## Rattus norvegicus Ahdc1 (AT hook, DNA binding motif, containing 1)

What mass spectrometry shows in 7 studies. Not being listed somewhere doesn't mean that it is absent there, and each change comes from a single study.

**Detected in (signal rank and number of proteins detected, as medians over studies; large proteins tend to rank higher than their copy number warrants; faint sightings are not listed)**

kidney tubules | #1500 of 5900 (1 study)
glomerulus | #1900 of 6200 (1 study)
cardiomyocytes | #2900 of 5500 (1 study)
heart primordium | #3400 of 7200 (1 study)
spermatids | #2800 of 4200 (1 study)
primitive heart tube | #4200 of 7100 (1 study)
INS-1E cells | #5700 of 10000 (1 study)

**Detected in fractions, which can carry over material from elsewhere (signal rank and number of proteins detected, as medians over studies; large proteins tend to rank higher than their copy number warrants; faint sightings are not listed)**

INS-1E cells, nucleus | #1500 of 9300 (1 study)

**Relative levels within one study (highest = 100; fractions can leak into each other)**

fractions of INS-1E cells: nucleus 100, membranes 8, whole 7

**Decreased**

7-day myotubes vs undifferentiated myoblasts — membrane-enriched fraction of rat L6 myoblast cell line differentiated into myotubes — 1.6× (n=3)

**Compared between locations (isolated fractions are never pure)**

nucleus vs total lysate — Rattus norvegicus INS-1E cells — 13× higher (n=3)

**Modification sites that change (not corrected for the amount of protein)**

S1178 phosphorylation (D4A5R3): thapsigargin vs untreated — differentiated rat L6 myotubes — quantified only in thapsigargin (n=4)
S1390 phosphorylation (D4A5R3): hyperosmotic stress vs untreated — differentiated rat L6 myotubes — 2.1× higher (n=3)
S1394 phosphorylation (D4A5R3): hyperosmotic stress vs untreated — differentiated rat L6 myotubes — 2.1× higher (n=3)
S1496 and/or T1500 phosphorylation (D4A5R3): hyperosmotic stress vs untreated — differentiated rat L6 myotubes — 3.6× higher (n=3)